# Drosophila melanogaster POLDIP2 (GH11824p) [Q8IPQ6]

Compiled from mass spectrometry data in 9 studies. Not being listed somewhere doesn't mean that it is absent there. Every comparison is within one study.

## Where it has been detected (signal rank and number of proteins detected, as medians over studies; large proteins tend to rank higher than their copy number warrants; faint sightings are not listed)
* testis	rank 680 of 5700 (1 study)
* whole body	rank 1200 of 4300 (2 studies, 880 to 1400)
* flight muscle	rank 840 of 2200 (1 study)
* head	rank 2100 of 5800 (2 studies, 2000 to 2200)
* S2R+ cells	rank 2200 of 4200 (1 study)
* larva	rank 2800 of 5100 (2 studies, 2700 to 3000)
* prepupa	rank 3900 of 6900 (1 study)

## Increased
* fat body of third instar Drosophila melanogaster larvae | POLγ exonuclease-deficient mtDNA mutator vs tamas wild-type control | 1.9-fold (n=4)
* Drosophila S2R+ cells | Fl(2)d knockdown vs lacZ control knockdown | 1.5-fold (n=4)

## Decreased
* indirect flight muscles of adult Drosophila melanogaster | salm knockdown vs wild type | 2.2-fold (n=2)

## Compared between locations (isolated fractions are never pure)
* Drosophila melanogaster | jump muscle vs flight muscle | 4.3-fold lower (n=2)